# Plasmodium falciparum PH domain-containing protein, putative (PF3D7_0904200)

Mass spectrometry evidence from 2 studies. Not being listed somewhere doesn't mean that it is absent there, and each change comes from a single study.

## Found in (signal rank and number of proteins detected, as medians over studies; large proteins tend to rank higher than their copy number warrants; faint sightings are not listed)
cultured cells; #1500 of 4200 (1 study)
gametocytes; #2500 of 4700 (1 study)

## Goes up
GID2 knockout vs wild type [Plasmodium falciparum parasites in cultured human red blood cells, whole cell lysate]: 1.7× (n=5)
GD1 knockout vs wild type, day 5 [Plasmodium falciparum gametocytes in cultured human red blood cells]: 3.6× (n=5)

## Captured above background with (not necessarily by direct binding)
Pfs230-FLAG pull-down vs wild-type (untagged) pull-down [anti-FLAG pull-downs from stage V gametocytes of Plasmodium falciparum NF54/iGP2]: 3.4× (n=3)